# Vitis vinifera VIT_14s0066g00250 – GDSL esterase/lipase

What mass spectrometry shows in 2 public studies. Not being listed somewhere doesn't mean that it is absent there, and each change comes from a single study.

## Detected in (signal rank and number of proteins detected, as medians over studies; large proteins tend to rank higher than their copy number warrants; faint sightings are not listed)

- leaf petiole (Vitis vinifera with Grapevine red blotch virus); rank 730 of 4000 (1 study)
- leaf petiole; rank 780 of 3900 (1 study)
- berry skin (Vitis vinifera with Vitis berlandieri with Vitis riparia); rank 540 of 1000 (1 study)